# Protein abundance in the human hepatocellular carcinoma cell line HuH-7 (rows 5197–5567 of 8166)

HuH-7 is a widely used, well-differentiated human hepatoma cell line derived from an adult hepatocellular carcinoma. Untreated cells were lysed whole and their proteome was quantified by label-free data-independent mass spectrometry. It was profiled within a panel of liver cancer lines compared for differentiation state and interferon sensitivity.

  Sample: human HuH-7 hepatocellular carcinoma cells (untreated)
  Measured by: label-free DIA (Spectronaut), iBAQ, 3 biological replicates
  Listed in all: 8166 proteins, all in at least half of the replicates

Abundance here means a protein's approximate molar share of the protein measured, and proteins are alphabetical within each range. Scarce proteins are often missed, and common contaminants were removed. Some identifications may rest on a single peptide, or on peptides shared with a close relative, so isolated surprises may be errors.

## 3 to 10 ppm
  ABCB4 (Phosphatidylcholine translocator ABCB4)
  ABITRAM (Protein Abitram)
  ACOT7L (Putative cytosolic acyl coenzyme A thioester hydrolase-like)
  AGO1 (Protein argonaute-1)
  AKAP10 (A-kinase anchor protein 10, mitochondrial)
  AKAP12 (A-kinase anchor protein 12)
  ALG9 (Alpha-1,2-mannosyltransferase ALG9)
  ALKBH6 (Probable RNA/DNA demethylase ALKBH6)
  ALKBH7 (Alpha-ketoglutarate-dependent dioxygenase alkB homolog 7, mitochondrial)
  AMOTL2 (Angiomotin-like protein 2)
  ANAPC4 (Anaphase-promoting complex subunit 4)
  AP1G2 (AP-1 complex subunit gamma-like 2)
  AP3B2 (AP-3 complex subunit beta-2)
  APBB1IP (Amyloid beta A4 precursor protein-binding family B member 1-interacting protein)
  APOBEC3C (DNA dC->dU-editing enzyme APOBEC-3C)
  APTX (Aprataxin)
  ARHGEF40 (Rho guanine nucleotide exchange factor 40)
  ARID2 (AT-rich interactive domain-containing protein 2)
  ARID4A (AT-rich interactive domain-containing protein 4A)
  ARRB2 (Beta-arrestin-2)
  ARV1 (Protein ARV1)
  ASAP1 (Arf-GAP with SH3 domain, ANK repeat and PH domain-containing protein 1)
  ATF2 (Cyclic AMP-dependent transcription factor ATF-2)
  ATF6 (Cyclic AMP-dependent transcription factor ATF-6 alpha)
  ATP2B4 (Plasma membrane calcium-transporting ATPase 4)
  ATP6V0A2 (V-type proton ATPase 116 kDa subunit a 2)
  ATP9A (Probable phospholipid-transporting ATPase IIA)
  ATPAF2 (ATP synthase mitochondrial F1 complex assembly factor 2)
  B3GALT6 (Beta-1,3-galactosyltransferase 6)
  B3GLCT (Beta-1,3-glucosyltransferase)
  BAD (Bcl2-associated agonist of cell death)
  BBS1 (BBSome complex member BBS1)
  BCL2L12 (Bcl-2-like protein 12)
  BECN1 (Beclin-1)
  BIRC6 (Dual E2 ubiquitin-conjugating enzyme/E3 ubiquitin-protein ligase BIRC6)
  BMP2K (BMP-2-inducible protein kinase)
  BOLA1 (BolA-like protein 1)
  BRD2 (Bromodomain-containing protein 2)
  BRD7 (Bromodomain-containing protein 7)
  BRD8 (Bromodomain-containing protein 8)
  BRD9 (Bromodomain-containing protein 9)
  BTN2A1 (Butyrophilin subfamily 2 member A1)
  C19orf47 (Uncharacterized protein C19orf47)
  C1orf174 (UPF0688 protein C1orf174)
  C1orf43 (Protein C1orf43)
  C2orf76 (UPF0538 protein C2orf76)
  CADM1 (Cell adhesion molecule 1)
  CADPS2 (Calcium-dependent secretion activator 2)
  CALCOCO1 (Calcium-binding and coiled-coil domain-containing protein 1)
  CAMK1D (Calcium/calmodulin-dependent protein kinase type 1D)
  CARMIL1 (F-actin-uncapping protein LRRC16A)
  CASKIN2 (Caskin-2)
  CCDC90B (Coiled-coil domain-containing protein 90B, mitochondrial)
  CCNT1 (Cyclin-T1)
  CCNYL1 (Cyclin-Y-like protein 1)
  CDC37L1 (Hsp90 co-chaperone Cdc37-like 1)
  CDC6 (Cell division control protein 6 homolog)
  CDCA2 (Cell division cycle-associated protein 2)
  CDCA7 (Cell division cycle-associated protein 7)
  CDH6 (Cadherin-6)
  CDK12 (Cyclin-dependent kinase 12)
  CENPB (Major centromere autoantigen B)
  CEP76 (Centrosomal protein of 76 kDa)
  CETN3 (Centrin-3)
  CFAP410 (Cilia- and flagella-associated protein 410)
  CGNL1 (Cingulin-like protein 1)
  CHD1 (Chromodomain-helicase-DNA-binding protein 1)
  CHD7 (Chromodomain-helicase-DNA-binding protein 7)
  CHKB (Choline/ethanolamine kinase)
  CHURC1 (Protein Churchill)
  CIR1 (Corepressor interacting with RBPJ 1)
  CIT (Citron Rho-interacting kinase)
  CIZ1 (Cip1-interacting zinc finger protein)
  CLK3 (Dual specificity protein kinase CLK3)
  COA4 (Cytochrome c oxidase assembly factor 4 homolog, mitochondrial)
  COQ5 (2-methoxy-6-polyprenyl-1,4-benzoquinol methylase, mitochondrial)
  CPLX1 (Complexin-1)
  CREBBP (CREB-binding protein)
  CSNK1E (Casein kinase I isoform epsilon)
  CTCF (Transcriptional repressor CTCF)
  CTDSP1 (Carboxy-terminal domain RNA polymerase II polypeptide A small phosphatase 1)
  CTNNAL1 (Alpha-catulin)
  CTSH (Pro-cathepsin H)
  CTSV (Cathepsin L2)
  CWC25 (Pre-mRNA-splicing factor CWC25 homolog)
  CXXC1 (CXXC-type zinc finger protein 1)
  CYB561D2 (Transmembrane reductase CYB561D2)
  CYTH1 (Cytohesin-1)
  DAAM1 (Disheveled-associated activator of morphogenesis 1)
  DCAF10 (DDB1- and CUL4-associated factor 10)
  DCAKD (Dephospho-CoA kinase domain-containing protein)
  DCP2 (m7GpppN-mRNA hydrolase)
  DDC (Aromatic-L-amino-acid decarboxylase)
  DDX55 (ATP-dependent RNA helicase DDX55)
  DENND4C (DENN domain-containing protein 4C)
  DGAT1 (Diacylglycerol O-acyltransferase 1)
  DHX35 (Probable ATP-dependent RNA helicase DHX35)
  DLC1 (Rho GTPase-activating protein 7)
  DMD (Dystrophin)
  DNAJB14 (DnaJ homolog subfamily B member 14)
  DOCK10 (Dedicator of cytokinesis protein 10)
  DPH6 (Diphthine--ammonia ligase)
  DSC2 (Desmocollin-2)
  DVL2 (Segment polarity protein dishevelled homolog DVL-2)
  ECD (Protein ecdysoneless homolog)
  EEPD1 (Endonuclease/exonuclease/phosphatase family domain-containing protein 1)
  EHMT1 (Histone-lysine N-methyltransferase EHMT1)
  EI24 (Etoposide-induced protein 2.4 homolog)
  ELL2 (RNA polymerase II elongation factor ELL2)
  EMILIN1 (EMILIN-1)
  ENO3 (Beta-enolase)
  ERCC6L (DNA excision repair protein ERCC-6-like)
  EXOC6 (Exocyst complex component 6)
  EZH2 (Histone-lysine N-methyltransferase EZH2)
  FAM120B (Constitutive coactivator of peroxisome proliferator-activated receptor gamma)
  FAM83H (Protein FAM83H)
  FAM8A1 (Protein FAM8A1)
  FANCD2 (Fanconi anemia group D2 protein)
  FBXO30 (F-box only protein 30)
  FEZ2 (Fasciculation and elongation protein zeta-2)
  FIGNL1 (Fidgetin-like protein 1)
  FITM2 (Acyl-coenzyme A diphosphatase FITM2)
  FKBP1B (Peptidyl-prolyl cis-trans isomerase FKBP1B)
  FLCN (Folliculin)
  FOXA1 (Hepatocyte nuclear factor 3-alpha)
  FRMD8 (FERM domain-containing protein 8)
  FURIN (Furin)
  FZD7 (Frizzled-7)
  GALNT4 (Polypeptide N-acetylgalactosaminyltransferase 4)
  GALNT5 (Polypeptide N-acetylgalactosaminyltransferase 5)
  GBA2 (Non-lysosomal glucosylceramidase)
  GBP2 (Guanylate-binding protein 2)
  GET1 (Guided entry of tail-anchored proteins factor 1)
  GLMP (Glycosylated lysosomal membrane protein)
  GNB4 (Guanine nucleotide-binding protein subunit beta-4)
  GPATCH8 (G patch domain-containing protein 8)
  GPR107 (Protein GPR107)
  GRIA3 (Glutamate receptor 3)
  GRK6 (G protein-coupled receptor kinase 6)
  GSTM4 (Glutathione S-transferase Mu 4)
  HABP2 (Factor VII-activating protease)
  HIRA (Protein HIRA)
  HMGXB4 (HMG domain-containing protein 4)
  HSP90AB2P (Putative heat shock protein HSP 90-beta 2)
  HTRA2 (Serine protease HTRA2, mitochondrial)
  IFITM3 (Interferon-induced transmembrane protein 3)
  IFRD1 (Interferon-related developmental regulator 1)
  IFT22 (Intraflagellar transport protein 22 homolog)
  IMUP (Immortalization up-regulated protein)
  INTS10 (Integrator complex subunit 10)
  INTS5 (Integrator complex subunit 5)
  INTS6 (Integrator complex subunit 6)
  INTS9 (Integrator complex subunit 9)
  ITPRID2 (Protein ITPRID2)
  KANK4 (KN motif and ankyrin repeat domain-containing protein 4)
  KDM5C (Lysine-specific demethylase 5C)
  KIF3B (Kinesin-like protein KIF3B)
  KNL1 (Outer kinetochore KNL1 complex subunit KNL1)
  KPNA5 (Importin subunit alpha-6)
  LAMB2 (Laminin subunit beta-2)
  LDB1 (LIM domain-binding protein 1)
  LGALS2 (Galectin-2)
  LGALS8 (Galectin-8)
  LOX (Protein-lysine 6-oxidase)
  LYRM2 (LYR motif-containing protein 2)
  MACO1 (Macoilin)
  MANBA (Beta-mannosidase)
  MANBAL (Protein MANBAL)
  MAP4K3 (Mitogen-activated protein kinase kinase kinase kinase 3)
  MAP4K5 (Mitogen-activated protein kinase kinase kinase kinase 5)
  MAPK12 (Mitogen-activated protein kinase 12)
  MAPK8IP3 (C-Jun-amino-terminal kinase-interacting protein 3)
  MAPKAP1 (Target of rapamycin complex 2 subunit MAPKAP1)
  MAPRE3 (Microtubule-associated protein RP/EB family member 3)
  MB21D2 (Nucleotidyltransferase MB21D2)
  MCL1 (Induced myeloid leukemia cell differentiation protein Mcl-1)
  MDK (Midkine)
  MECP2 (Methyl-CpG-binding protein 2)
  MECR (Enoyl-[acyl-carrier-protein] reductase, mitochondrial)
  MED10 (Mediator of RNA polymerase II transcription subunit 10)
  MED25 (Mediator of RNA polymerase II transcription subunit 25)
  MED6 (Mediator of RNA polymerase II transcription subunit 6)
  MEF2D (Myocyte-specific enhancer factor 2D)
  MFGE8 (Lactadherin)
  MIB1 (E3 ubiquitin-protein ligase MIB1)
  MICAL2 ([F-actin]-monooxygenase MICAL2)
  MINDY3 (Ubiquitin carboxyl-terminal hydrolase MINDY-3)
  MITD1 (MIT domain-containing protein 1)
  MLH1 (DNA mismatch repair protein Mlh1)
  MORC3 (MORC family CW-type zinc finger protein 3)
  MPV17L2 (Mpv17-like protein 2)
  MTCL2 (Microtubule cross-linking factor 2)
  MTERF3 (Transcription termination factor 3, mitochondrial)
  MTG1 (Mitochondrial ribosome-associated GTPase 1)
  MTMR1 (Phosphatidylinositol-3-phosphate phosphatase MTMR1)
  MYORG (Myogenesis-regulating glycosidase)
  MYRF (Myelin regulatory factor)
  NAA16 (N-alpha-acetyltransferase 16, NatA auxiliary subunit)
  NAF1 (H/ACA ribonucleoprotein complex non-core subunit NAF1)
  NAGPA (N-acetylglucosamine-1-phosphodiester alpha-N-acetylglucosaminidase)
  NAT8 (N-acetyltransferase 8)
  NCDN (Neurochondrin)
  NCS1 (Neuronal calcium sensor 1)
  NDOR1 (NADPH-dependent diflavin oxidoreductase 1)
  NDUFAF5 (Arginine-hydroxylase NDUFAF5, mitochondrial)
  NFAT5 (Nuclear factor of activated T-cells 5)
  NFKBIB (NF-kappa-B inhibitor beta)
  NME7 (Nucleoside diphosphate kinase homolog 7)
  NMI (N-myc-interactor)
  NPR2 (Atrial natriuretic peptide receptor 2)
  NQO2 (Ribosyldihydronicotinamide dehydrogenase [quinone])
  NT5C3B (7-methylguanosine phosphate-specific 5'-nucleotidase)
  ORM2 (Alpha-1-acid glycoprotein 2)
  OXNAD1 (Oxidoreductase NAD-binding domain-containing protein 1)
  PARP12 (Protein mono-ADP-ribosyltransferase PARP12)
  PARP14 (Protein mono-ADP-ribosyltransferase PARP14)
  PCBP3 (Poly(rC)-binding protein 3)
  PDE3B (cGMP-inhibited 3',5'-cyclic phosphodiesterase 3B)
  PDK1 ([Pyruvate dehydrogenase (acetyl-transferring)] kinase isozyme 1, mitochondrial)
  PFKFB3 (6-phosphofructo-2-kinase/fructose-2,6-bisphosphatase 3)
  PHF8 (Histone lysine demethylase PHF8)
  PHYHIPL (Phytanoyl-CoA hydroxylase-interacting protein-like)
  PI4K2B (Phosphatidylinositol 4-kinase type 2-beta)
  PI4KA (Phosphatidylinositol 4-kinase alpha)
  PIGBOS1 (Protein PIGBOS1)
  PIK3R1 (Phosphatidylinositol 3-kinase regulatory subunit alpha)
  PINX1 (PIN2/TERF1-interacting telomerase inhibitor 1)
  PIP4K2B (Phosphatidylinositol 5-phosphate 4-kinase type-2 beta)
  PISD (Phosphatidylserine decarboxylase proenzyme, mitochondrial)
  PLPP6 (Polyisoprenoid diphosphate/phosphate phosphohydrolase PLPP6)
  PNMA3 (Paraneoplastic antigen Ma3)
  POLD4 (DNA polymerase delta subunit 4)
  POLR1F (DNA-directed RNA polymerase I subunit RPA43)
  POLR2M (DNA-directed RNA polymerase II subunit GRINL1A)
  POLR3A (DNA-directed RNA polymerase III subunit RPC1)
  POTEJ (POTE ankyrin domain family member J)
  PPP1R12B (Protein phosphatase 1 regulatory subunit 12B)
  PPP1R21 (Protein phosphatase 1 regulatory subunit 21)
  PPP1R9B (Neurabin-2)
  PRKAB2 (5'-AMP-activated protein kinase subunit beta-2)
  PRKCA (Protein kinase C alpha type)
  PRMT7 (Protein arginine N-methyltransferase 7)
  PSEN1 (Presenilin-1)
  PSMC3IP (Homologous-pairing protein 2 homolog)
  PTPN12 (Tyrosine-protein phosphatase non-receptor type 12)
  PTPN6 (Tyrosine-protein phosphatase non-receptor type 6)
  PTPRA (Receptor-type tyrosine-protein phosphatase alpha)
  PTRH1 (Peptidyl-tRNA hydrolase)
  PUM2 (Pumilio homolog 2)
  PUS10 (tRNA pseudouridine synthase Pus10)
  PYGM (Glycogen phosphorylase, muscle form)
  R3HDM1 (R3H domain-containing protein 1)
  RAB27B (Ras-related protein Rab-27B)
  RAB3IP (Rab-3A-interacting protein)
  RALBP1 (RalA-binding protein 1)
  RANGRF (Ran guanine nucleotide release factor)
  RBCK1 (RanBP-type and C3HC4-type zinc finger-containing protein 1)
  RCCD1 (RCC1 domain-containing protein 1)
  RDH14 (Retinol dehydrogenase 14)
  REPIN1 (DNA-binding protein REPIN1)
  RHBDF1 (Inactive rhomboid protein 1)
  RHOD (Rho-related GTP-binding protein RhoD)
  RINT1 (RAD50-interacting protein 1)
  RIPK2 (Receptor-interacting serine/threonine-protein kinase 2)
  RMND1 (Required for meiotic nuclear division protein 1 homolog)
  RMND5A (E3 ubiquitin-protein transferase RMND5A)
  RNF31 (E3 ubiquitin-protein ligase RNF31)
  RPP25 (Ribonuclease P protein subunit p25)
  RUSF1 (RUS family member 1)
  RYBP (RING1 and YY1-binding protein)
  SAP30 (Histone deacetylase complex subunit SAP30)
  SCFD2 (Sec1 family domain-containing protein 2)
  SCOC (Short coiled-coil protein)
  SDCBP2 (Syntenin-2)
  SELENOO (Protein adenylyltransferase SelO, mitochondrial)
  SELENOT (Thioredoxin reductase-like selenoprotein T)
  SEMA4G (Semaphorin-4G)
  SFXN4 (Sideroflexin-4)
  SFXN5 (Sideroflexin-5)
  SGSH (N-sulphoglucosamine sulphohydrolase)
  SIPA1 (Signal-induced proliferation-associated protein 1)
  SIPA1L3 (Signal-induced proliferation-associated 1-like protein 3)
  SIRPA (Tyrosine-protein phosphatase non-receptor type substrate 1)
  SIRT1 (NAD-dependent protein deacetylase sirtuin-1)
  SIRT6 (NAD-dependent protein deacylase sirtuin-6)
  SLC25A40 (Mitochondrial glutathione transporter SLC25A40)
  SLC27A3 (Long-chain fatty acid transport protein 3)
  SLC29A2 (Equilibrative nucleoside transporter 2)
  SLC2A6 (Solute carrier family 2, facilitated glucose transporter member 6)
  SLC37A4 (Glucose-6-phosphate exchanger SLC37A4)
  SLC4A7 (Sodium bicarbonate cotransporter 3)
  SLC6A19 (Sodium-dependent neutral amino acid transporter B(0)AT1)
  SLC7A1 (High affinity cationic amino acid transporter 1)
  SMG5 (Nonsense-mediated mRNA decay factor SMG5)
  SMIM10L1 (Small integral membrane protein 10-like protein 1)
  SNUPN (Snurportin-1)
  SNX8 (Sorting nexin-8)
  SP100 (Nuclear autoantigen Sp-100)
  SPG21 (Maspardin)
  SPG7 (Mitochondrial inner membrane m-AAA protease component paraplegin)
  SPICE1 (Spindle and centriole-associated protein 1)
  SRGAP2 (SLIT-ROBO Rho GTPase-activating protein 2)
  SRSF12 (Serine/arginine-rich splicing factor 12)
  STAG1 (Cohesin subunit SA-1)
  STARD4 (StAR-related lipid transfer protein 4)
  STAT5A (Signal transducer and activator of transcription 5A)
  STK10 (Serine/threonine-protein kinase 10)
  STK35 (Serine/threonine-protein kinase 35)
  STK38L (Serine/threonine-protein kinase 38-like)
  STXBP5 (Syntaxin-binding protein 5)
  SUPT7L (STAGA complex 65 subunit gamma)
  SYNM (Synemin)
  TADA1 (Transcriptional adapter 1)
  TAF10 (Transcription initiation factor TFIID subunit 10)
  TAF8 (Transcription initiation factor TFIID subunit 8)
  TAMM41 (Phosphatidate cytidylyltransferase, mitochondrial)
  TAPT1 (Transmembrane anterior posterior transformation protein 1 homolog)
  TAX1BP1 (Tax1-binding protein 1)
  TBC1D10A (TBC1 domain family member 10A)
  TBC1D23 (TBC1 domain family member 23)
  TBC1D24 (TBC1 domain family member 24)
  TENM3 (Teneurin-3)
  TFPI (Tissue factor pathway inhibitor)
  THBS4 (Thrombospondin-4)
  TMED8 (Protein TMED8)
  TMEM126B (Complex I assembly factor TMEM126B, mitochondrial)
  TMEM14C (Transmembrane protein 14C)
  TMEM245 (Transmembrane protein 245)
  TMEM260 (Protein O-mannosyl-transferase TMEM260)
  TOM1L1 (TOM1-like protein 1)
  TRAPPC8 (Trafficking protein particle complex subunit 8)
  TRIM27 (Zinc finger protein RFP)
  TRIOBP (TRIO and F-actin-binding protein)
  TRMT10A (tRNA methyltransferase 10 homolog A)
  TRMT1L (tRNA (guanine(27)-N(2))-dimethyltransferase)
  TRRAP (Transformation/transcription domain-associated protein)
  TSEN2 (tRNA-splicing endonuclease subunit Sen2)
  TTI1 (TELO2-interacting protein 1 homolog)
  TUBGCP4 (Gamma-tubulin complex component 4)
  UBD (Ubiquitin D)
  UCKL1 (Uridine-cytidine kinase-like 1)
  USP13 (Ubiquitin carboxyl-terminal hydrolase 13)
  USP16 (Ubiquitin carboxyl-terminal hydrolase 16)
  USP22 (Ubiquitin carboxyl-terminal hydrolase 22)
  VASN (Vasorin)
  VCAN (Versican core protein)
  VIPAS39 (Spermatogenesis-defective protein 39 homolog)
  VIRMA (Protein virilizer homolog)
  VPS26C (Vacuolar protein sorting-associated protein 26C)
  WAC (WW domain-containing adapter protein with coiled-coil)
  WDR45 (WD repeat domain phosphoinositide-interacting protein 4)
  WDR89 (WD repeat-containing protein 89)
  WIPF1 (WAS/WASL-interacting protein family member 1)
  XPA (DNA repair protein complementing XP-A cells)
  XPO4 (Exportin-4)
  XXYLT1 (Xyloside xylosyltransferase 1)
  YIF1B (Protein YIF1B)
  ZC2HC1A (Zinc finger C2HC domain-containing protein 1A)
  ZC3H7A (Zinc finger CCCH domain-containing protein 7A)
  ZC3H8 (Zinc finger CCCH domain-containing protein 8)
  ZCCHC10 (Zinc finger CCHC domain-containing protein 10)
  ZCRB1 (Zinc finger CCHC-type and RNA-binding motif-containing protein 1)
  ZDHHC17 (Palmitoyltransferase ZDHHC17)
  ZFAND1 (AN1-type zinc finger protein 1)
  ZFP36L2 (mRNA decay activator protein ZFP36L2)
  ZKSCAN1 (Zinc finger protein with KRAB and SCAN domains 1)
  ZMIZ2 (Zinc finger MIZ domain-containing protein 2)
  ZNF439 (Zinc finger protein 439)
  ZNF511 (Zinc finger protein 511)
  ZNF92 (Zinc finger protein 92)
  ZNG1B (Zinc-regulated GTPase metalloprotein activator 1B)